Protein content of laser-microdissected brain regions from non-transgenic mice (rows 1–331 of 662)

Thin sagittal brain sections from non-transgenic littermates of APPPS1-21 Alzheimer's model mice were stained with thioflavin-T. Small regions comparable to those holding plaques in the transgenic animals were cut out by laser capture microdissection, then digested and analysed by label-free mass spectrometry. Each mouse contributed sections from both hemispheres. These regions serve as the plaque-free baseline for the model.

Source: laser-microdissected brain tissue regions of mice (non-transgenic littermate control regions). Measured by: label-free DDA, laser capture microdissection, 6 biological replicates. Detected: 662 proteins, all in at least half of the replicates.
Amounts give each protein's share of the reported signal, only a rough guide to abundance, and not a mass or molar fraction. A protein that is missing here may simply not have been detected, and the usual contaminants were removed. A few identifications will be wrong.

gene	protein_name	abundance (%)
Tubb2a	Tubulin beta-2A chain	15
Atp1a3	Sodium/potassium-transporting ATPase subunit alpha-3	3.4
Cltc	Clathrin heavy chain 1	3
Stxbp1	Syntaxin-binding protein 1	2.7
Atp5f1a	ATP synthase F(1) complex subunit alpha, mitochondrial	2.4
Atp5f1b	ATP synthase F(1) complex catalytic subunit beta, mitochondrial	2.3
Sptan1	Spectrin alpha chain, non-erythrocytic 1	2
Tuba4a	Tubulin alpha-4A chain	1.7
Dnm1	dynamin GTPase	1.6
Camk2a	Calcium/calmodulin-dependent protein kinase type II subunit alpha	1.5
Ywhaz	14-3-3 protein zeta/delta	1.3
Calm3/Calm2/Calm1	Calmodulin-3	1.3
Slc25a4	ADP/ATP translocase 1	1.3
Tubb4a	Tubulin beta-4A chain	1.2
Tubb3	Tubulin beta-3 chain	1.2
Atp1b1	Sodium/potassium-transporting ATPase subunit beta-1	1.2
Atp6v1a	V-type proton ATPase catalytic subunit A	1.1
Pkm	Pyruvate kinase PKM	1.1
Dpysl2	Dihydropyrimidinase-related protein 2	1.1
Tubb5	Tubulin beta-5 chain	1
Slc1a2	Excitatory amino acid transporter 2	1
Hspa8	Heat shock cognate 71 kDa protein	0.88
Ckb	Creatine kinase B-type	0.85
Cnp	2',3'-cyclic-nucleotide 3'-phosphodiesterase	0.84
Vdac1	Non-selective voltage-gated ion channel VDAC1	0.82
Nsf	Vesicle-fusing ATPase	0.81
Sptbn1	Spectrin beta chain, non-erythrocytic 1	0.79
Map2	Microtubule-associated protein 2	0.7
Gdi1	Rab GDP dissociation inhibitor alpha	0.66
Atp1a1	Sodium/potassium-transporting ATPase subunit alpha-1	0.64
Snap91	Clathrin coat assembly protein AP180	0.6
Gapdh	Glyceraldehyde-3-phosphate dehydrogenase	0.6
Tnr	Tenascin-R	0.59
Gnb1	Guanine nucleotide-binding protein G(I)/G(S)/G(T) subunit beta-1	0.58
Hsp90aa1	Heat shock protein HSP 90-alpha	0.58
Got2	Aspartate aminotransferase, mitochondrial	0.53
Syt1	Synaptotagmin-1	0.51
Gnao1	Guanine nucleotide-binding protein G(o) subunit alpha	0.5
Dync1h1	Cytoplasmic dynein 1 heavy chain 1	0.49
Mdh1	Malate dehydrogenase, cytoplasmic	0.48
Atp6v1b2	V-type proton ATPase subunit B, brain isoform	0.48
Cntn1	Contactin-1	0.45
Hk1	Hexokinase-1	0.44
Eno1	Alpha-enolase	0.41
Cs	Citrate synthase, mitochondrial	0.41
Mtco2	Cytochrome c oxidase subunit 2	0.39
Ywhag	14-3-3 protein gamma	0.39
Map1a	Microtubule-associated protein 1A	0.37
Atp2b1	Plasma membrane calcium-transporting ATPase 1	0.36
Syn2	Synapsin-2	0.36
Ywhae	14-3-3 protein epsilon	0.34
Gnb2	Guanine nucleotide-binding protein G(I)/G(S)/G(T) subunit beta-2	0.34
Uba1	Ubiquitin-like modifier-activating enzyme 1	0.34
Atp2b2	Plasma membrane calcium-transporting ATPase 2	0.34
Ank2	Ankyrin 2, brain	0.33
Mdh2	Malate dehydrogenase, mitochondrial	0.31
Ppp2r1a	Serine/threonine-protein phosphatase 2A 65 kDa regulatory subunit A alpha isoform	0.31
Atp1a2	Sodium/potassium-transporting ATPase subunit alpha-2	0.3
Slc1a3	Excitatory amino acid transporter 1	0.3
Hsp90ab1	Heat shock protein HSP 90-beta	0.28
Aldoa	Fructose-bisphosphate aldolase A	0.28
Slc25a12	Electrogenic aspartate/glutamate antiporter SLC25A12, mitochondrial	0.28
Cfl1	Cofilin-1	0.27
Actn1	Alpha-actinin-1	0.26
Slc12a5	Solute carrier family 12 member 5	0.25
Pgk1	Phosphoglycerate kinase 1	0.25
Ckmt1	Creatine kinase U-type, mitochondrial	0.25
Got1	Aspartate aminotransferase, cytoplasmic	0.25
Ldha	L-lactate dehydrogenase A chain	0.24
Ap2b1	AP-2 complex subunit beta	0.24
Atp6v0a1	V-type proton ATPase 116 kDa subunit a 1	0.24
Hba	Hemoglobin subunit alpha	0.23
Dlat	Dihydrolipoyllysine-residue acetyltransferase component of pyruvate dehydrogenase complex, mitochondrial	0.23
Ap2a1	AP-2 complex subunit alpha-1	0.23
Sptbn2	Spectrin beta chain	0.23
Map1b	Microtubule-associated protein 1B	0.23
Vcp	Transitional endoplasmic reticulum ATPase	0.22
Prdx5	Peroxiredoxin-5, mitochondrial	0.21
Nfasc	Neurofascin	0.2
Syn1	Synapsin-1	0.2
Gpi	Glucose-6-phosphate isomerase	0.2
Tpi1	Triosephosphate isomerase	0.2
Atp2a2	Sarcoplasmic/endoplasmic reticulum calcium ATPase 2	0.2
Slc25a5	ADP/ATP translocase 2	0.2
Vamp2	Vesicle-associated membrane protein 2	0.19
Rtn4	Reticulon-4	0.19
Ppia	Peptidyl-prolyl cis-trans isomerase A	0.19
Dlg4	Disks large homolog 4	0.19
Eef2	Elongation factor 2	0.19
Usp5	Ubiquitin carboxyl-terminal hydrolase 5	0.19
Amph	Amphiphysin	0.18
Phb1	Prohibitin 1	0.18
Camk2b	Calcium/calmodulin-dependent protein kinase type II subunit beta	0.18
Snap25	Synaptosomal-associated protein 25	0.18
Ina	Alpha-internexin	0.18
Ldhb	L-lactate dehydrogenase B chain	0.18
Rab3a	Ras-related protein Rab-3A	0.18
Uchl1	Ubiquitin carboxyl-terminal hydrolase isozyme L1	0.18
Coro1a	Coronin-1A	0.17
Prss3b	trypsin	0.17
Ndufa9	NADH dehydrogenase [ubiquinone] 1 alpha subcomplex subunit 9, mitochondrial	0.17
Actc1/Actg2/Acta2/…	Actin, alpha cardiac muscle 1	0.17
Aco2	Aconitate hydratase, mitochondrial	0.17
Hspd1	60 kDa heat shock protein, mitochondrial	0.17
Ywhab	14-3-3 protein beta/alpha	0.17
Hnrnpa2b1	Heterogeneous nuclear ribonucleoproteins A2/B1	0.17
Ndrg2	Protein NDRG2	0.16
Pura	Transcriptional activator protein Pur-alpha	0.16
Sh3gl2	Endophilin-A1	0.16
Plp1	Myelin proteolipid protein	0.15
Atp6v0d1	V-type proton ATPase subunit d 1	0.15
Gstm1	Glutathione S-transferase Mu 1	0.15
Atp5pb	ATP synthase peripheral stalk subunit b, mitochondrial	0.15
Dnm1l	Dynamin-1-like protein	0.15
Gpd2	Glycerol-3-phosphate dehydrogenase, mitochondrial	0.14
Slc3a2	Amino acid transporter heavy chain SLC3A2	0.14
Bin1	Myc box-dependent-interacting protein 1	0.14
Septin7	Septin-7	0.14
Npepps	Puromycin-sensitive aminopeptidase	0.14
Atp5f1c	ATP synthase F(1) complex subunit gamma, mitochondrial	0.14
Gdi2	Rab GDP dissociation inhibitor beta	0.14
Mbp	Myelin basic protein	0.14
Nefl	Neurofilament light polypeptide	0.14
Rab7a	Ras-related protein Rab-7a	0.14
Vdac2	Non-selective voltage-gated ion channel VDAC2	0.14
Synj1	Synaptojanin-1	0.14
Basp1	Brain acid soluble protein 1	0.13
Nefm	Neurofilament medium polypeptide	0.13
Uba52/Rps27a/Ubb/…	Ubiquitin-ribosomal protein eL40 fusion protein	0.13
Eno2	Gamma-enolase	0.13
Plec	Plectin	0.13
Atp6v1e1	V-type proton ATPase subunit E 1	0.13
H4c1	Histone H4	0.13
Ncdn	Neurochondrin	0.13
Pgam1	Phosphoglycerate mutase 1	0.13
Ap2m1	AP-2 complex subunit mu	0.12
Idh3a	Isocitrate dehydrogenase [NAD] subunit alpha, mitochondrial	0.12
Atp6v1h	V-type proton ATPase subunit H	0.12
Arf1/Arf3/Arf2/…	ADP-ribosylation factor 1	0.12
Septin5	Septin-5	0.12
Rab1a	Ras-related protein Rab-1A	0.12
Fh	Fumarate hydratase, mitochondrial	0.12
Mag	Myelin-associated glycoprotein	0.11
Pdhb	Pyruvate dehydrogenase E1 component subunit beta, mitochondrial	0.11
Slc8a2	Sodium/calcium exchanger 2	0.11
Pacsin1	Protein kinase C and casein kinase substrate in neurons protein 1	0.11
Prkcg	Protein kinase C gamma type	0.11
Abat	4-aminobutyrate aminotransferase, mitochondrial	0.11
Syngap1	Ras/Rap GTPase-activating protein SynGAP	0.11
Cyc1	Cytochrome c1, heme protein, mitochondrial	0.11
Cand1	Cullin-associated NEDD8-dissociated protein 1	0.11
Dsp	Desmoplakin	0.11
Ywhah	14-3-3 protein eta	0.1
Uqcrfs1	Cytochrome b-c1 complex subunit Rieske, mitochondrial	0.1
Atp5po	ATP synthase peripheral stalk subunit OSCP, mitochondrial	0.1
Vdac3	Non-selective voltage-gated ion channel VDAC3	0.1
Ogdh	2-oxoglutarate dehydrogenase complex component E1	0.1
Prrt2	Proline-rich transmembrane protein 2	0.1
Ndufs1	NADH-ubiquinone oxidoreductase 75 kDa subunit, mitochondrial	0.1
Ndufa10	NADH dehydrogenase [ubiquinone] 1 alpha subcomplex subunit 10, mitochondrial	0.1
Gnai1/Gnai3	Guanine nucleotide-binding protein G(i) subunit alpha-1	0.1
Uqcrc1	Cytochrome b-c1 complex subunit 1, mitochondrial	0.1
Igsf8	Immunoglobulin superfamily member 8	0.099
Cox5a	Cytochrome c oxidase subunit 5A, mitochondrial	0.098
Ppp3ca	Protein phosphatase 3 catalytic subunit alpha	0.098
Tubb6	Tubulin beta-6 chain	0.097
Pdia3	Protein disulfide-isomerase A3	0.097
Ndufs3	NADH dehydrogenase [ubiquinone] iron-sulfur protein 3, mitochondrial	0.097
Glud1	Glutamate dehydrogenase 1, mitochondrial	0.096
Prdx2	Peroxiredoxin-2	0.096
Hnrnpk	Heterogeneous nuclear ribonucleoprotein K	0.094
Aldoc	Fructose-bisphosphate aldolase C	0.091
Actr1a	Alpha-centractin	0.091
Gls	Glutaminase kidney isoform, mitochondrial	0.088
Vsnl1	Visinin-like protein 1	0.088
Ncald	Neurocalcin-delta	0.086
Cox4i1	Cytochrome c oxidase subunit 4 isoform 1, mitochondrial	0.086
Pdha1	Pyruvate dehydrogenase E1 component subunit alpha, somatic form, mitochondrial	0.086
Actr3	Actin-related protein 3	0.085
Hspa12a	Heat shock 70 kDa protein 12A	0.085
Pc	Pyruvate carboxylase, mitochondrial	0.085
Add1	Alpha-adducin	0.084
Tkt	Transketolase	0.083
Stx1b	Syntaxin-1B	0.082
Thy1	Thy-1 membrane glycoprotein	0.082
Plcb1	1-phosphatidylinositol 4,5-bisphosphate phosphodiesterase beta-1	0.081
Cadm3	Cell adhesion molecule 3	0.081
Kpnb1	Importin subunit beta-1	0.081
Stx1a	Syntaxin-1A	0.078
Coro1c	Coronin-1C	0.077
Sfxn3	Sideroflexin-3	0.076
Atp5mf	ATP synthase F(0) complex subunit f, mitochondrial	0.075
Jup	Junction plakoglobin	0.074
Cct2	T-complex protein 1 subunit beta	0.074
Slc4a10	Sodium-driven chloride bicarbonate exchanger	0.073
Nptn	Neuroplastin	0.073
Ntm	Neurotrimin	0.072
Pfkm	ATP-dependent 6-phosphofructokinase, muscle type	0.072
Atp5pd	ATP synthase peripheral stalk subunit d, mitochondrial	0.071
Canx	Calnexin	0.071
Gnaz	Guanine nucleotide-binding protein G(z) subunit alpha	0.07
Sucla2	Succinate--CoA ligase [ADP-forming] subunit beta, mitochondrial	0.07
Cadps	Calcium-dependent secretion activator 1	0.069
Rap1b/Rap1a	Ras-related protein Rap-1b	0.069
Fscn1	Fascin	0.068
Otub1	Ubiquitin thioesterase OTUB1	0.068
Actn4	Alpha-actinin-4	0.068
Capza2	F-actin-capping protein subunit alpha-2	0.067
Gnaq	Guanine nucleotide-binding protein G(q) subunit alpha	0.066
Lsamp	Limbic system-associated membrane protein	0.064
Glul	Glutamine synthetase	0.064
Oxct1	Succinyl-CoA:3-ketoacid coenzyme A transferase 1, mitochondrial	0.063
Pfn1	Profilin-1	0.063
Phb2	Prohibitin-2	0.062
Tufm	Elongation factor Tu, mitochondrial	0.062
Myo5a	Unconventional myosin-Va	0.061
Myh10	Myosin-10	0.061
Slc25a11	Mitochondrial 2-oxoglutarate/malate carrier protein	0.06
Cdc42	Cell division control protein 42 homolog	0.06
Rab2a	Ras-related protein Rab-2A	0.059
Aak1	AP2-associated protein kinase 1	0.059
Add2	Beta-adducin	0.058
Opa1	Dynamin-like GTPase OPA1, mitochondrial	0.058
Sh3glb2	Endophilin-B2	0.058
Matr3	Matrin-3	0.058
Bsn	Protein bassoon	0.057
Ndufs2	NADH dehydrogenase [ubiquinone] iron-sulfur protein 2, mitochondrial	0.057
Eif4a1	Eukaryotic initiation factor 4A-I	0.057
Cadm2	Cell adhesion molecule 2	0.056
Anxa5	Annexin A5	0.056
Gda	Guanine deaminase	0.056
Slc25a3	Solute carrier family 25 member 3	0.056
Ca2	Carbonic anhydrase 2	0.055
Rab14	Ras-related protein Rab-14	0.055
Sirt2	NAD-dependent protein deacetylase sirtuin-2	0.055
Rpsa	Small ribosomal subunit protein uS2	0.055
Eef1a2	Elongation factor 1-alpha 2	0.055
Slc2a3	Solute carrier family 2, facilitated glucose transporter member 3	0.054
Anxa6	Annexin A6	0.054
Hspa4	Heat shock 70 kDa protein 4	0.054
Epb41l3	Band 4.1-like protein 3	0.054
Oxr1	Oxidation resistance protein 1	0.053
Dnajc6	Auxilin	0.053
Dnm3	Dynamin-3	0.052
Rplp0	Large ribosomal subunit protein uL10	0.052
Pygb	Glycogen phosphorylase, brain form	0.052
Cap1	Adenylyl cyclase-associated protein 1	0.052
Prkcb	Protein kinase C beta type	0.052
Dmxl2	DmX-like protein 2	0.051
H2bu2/Hist1h2bp/H2bc12/…	H2B.U histone 2	0.051
Cyfip2	Cytoplasmic FMR1-interacting protein 2	0.051
Icam5	Intercellular adhesion molecule 5	0.051
Alb	Albumin	0.051
Tppp	Tubulin polymerization-promoting protein	0.05
Letm1	Mitochondrial proton/calcium exchanger protein	0.05
Crmp1	Dihydropyrimidinase-related protein 1	0.05
Kras/Nras/Hras	GTPase KRas	0.05
Atp6v1c1	V-type proton ATPase subunit C 1	0.05
Ap1b1	AP-1 complex subunit beta-1	0.05
Dlg2	Disks large homolog 2	0.049
Cadm1	Cell adhesion molecule 1	0.049
Grm3	Metabotropic glutamate receptor 3	0.049
Cd81	CD81 antigen	0.049
Ap2a2	AP-2 complex subunit alpha-2	0.047
Gstp1/Gstp2	Glutathione S-transferase P 1	0.047
Ogdhl	2-oxoglutarate dehydrogenase-like, mitochondrial	0.046
Septin8	Septin-8	0.045
Rtn3	Reticulon-3	0.045
Csnk2a1	Casein kinase II subunit alpha	0.045
Hsp90b1	Endoplasmin	0.045
Fasn	Fatty acid synthase	0.044
Cct6a	T-complex protein 1 subunit zeta	0.044
Mal2	Protein MAL2	0.044
Eef1a1	Elongation factor 1-alpha 1	0.044
Phf24	PHD finger protein 24	0.043
Arpc4	Actin-related protein 2/3 complex subunit 4	0.043
Cap2	Adenylyl cyclase-associated protein 2	0.042
Tom1l2	TOM1-like protein 2	0.042
Hspa5	Endoplasmic reticulum chaperone BiP	0.042
Hnrnpu	Heterogeneous nuclear ribonucleoprotein U	0.041
Cacna2d1	Voltage-dependent calcium channel subunit alpha-2/delta-1	0.041
Sv2a	Synaptic vesicle glycoprotein 2A	0.04
Arpc2	Actin-related protein 2/3 complex subunit 2	0.04
Dld	Dihydrolipoyl dehydrogenase, mitochondrial	0.039
Mapk1	Mitogen-activated protein kinase 1	0.039
Ndufa13	NADH dehydrogenase [ubiquinone] 1 alpha subcomplex subunit 13	0.039
Rab1b	Ras-related protein Rab-1B	0.038
Pebp1	Phosphatidylethanolamine-binding protein 1	0.038
Ndufb9	NADH dehydrogenase [ubiquinone] 1 beta subcomplex subunit 9	0.038
Alcam	CD166 antigen	0.038
Slc25a22	Mitochondrial glutamate carrier 1	0.038
Hspa9	Stress-70 protein, mitochondrial	0.038
Ppp3r1	Calcineurin subunit B type 1	0.038
Rab11b/Rab11a	Ras-related protein Rab-11B	0.038
Prkacb	cAMP-dependent protein kinase catalytic subunit beta	0.037
Ndufv1	NADH dehydrogenase [ubiquinone] flavoprotein 1, mitochondrial	0.037
Immt	MICOS complex subunit Mic60	0.037
Acot7	Cytosolic acyl coenzyme A thioester hydrolase	0.037
Sncb	Beta-synuclein	0.037
Dctn1	Dynactin subunit 1	0.037
Prdx6	Peroxiredoxin-6	0.036
Rplp1	Large ribosomal subunit protein P1	0.036
Arpc1a	Actin-related protein 2/3 complex subunit 1A	0.036
Ndufb10	NADH dehydrogenase [ubiquinone] 1 beta subcomplex subunit 10	0.036
Hnrnpa3	Heterogeneous nuclear ribonucleoprotein A3	0.036
Macroh2a1	Core histone macro-H2A.1	0.036
Hnrnpd/Hnrnpdl	Heterogeneous nuclear ribonucleoprotein D0	0.035
Rab3c	Ras-related protein Rab-3C	0.035
Pde2a	cGMP-dependent 3',5'-cyclic phosphodiesterase	0.035
Nefh	Neurofilament heavy polypeptide	0.035
Tpm1	Tropomyosin alpha-1 chain	0.035
Ctnna2	Catenin alpha-2	0.035
Negr1	Neuronal growth regulator 1	0.035
Rtn1	Reticulon-1	0.035
Rasal1	RasGAP-activating-like protein 1	0.034
Scrn1	Secernin-1	0.034
Prdx1	Peroxiredoxin-1	0.034
Acly	ATP-citrate synthase	0.034
Cct5	T-complex protein 1 subunit epsilon	0.033
Rap2b	Ras-related protein Rap-2b	0.033
Ktn1	Kinectin	0.033
Prkar2b	cAMP-dependent protein kinase type II-beta regulatory subunit	0.033
Uqcrq	Cytochrome b-c1 complex subunit 8	0.033
Pgm2l1	Glucose 1,6-bisphosphate synthase	0.033
Nckap1	Nck-associated protein 1	0.033
Actr1b	Beta-centractin	0.033
Mtnd5	NADH-ubiquinone oxidoreductase chain 5	0.032
Septin6	Septin-6	0.032
Slc4a4	Electrogenic sodium bicarbonate cotransporter 1	0.032
L1cam	Neural cell adhesion molecule L1	0.032
Ncan	Neurocan core protein	0.032

The top of the list is neuronal and synaptic: tubulins, the neuronal Na+/K+-ATPase alpha-3 subunit, clathrin, Munc18-1 (Stxbp1), dynamin-1 and CaMKII-alpha, with the astrocytic glutamate transporter Slc1a2 and the myelin enzyme Cnp also high. Mitochondrial ATP synthase subunits rank near the top, as expected for energy-demanding grey matter.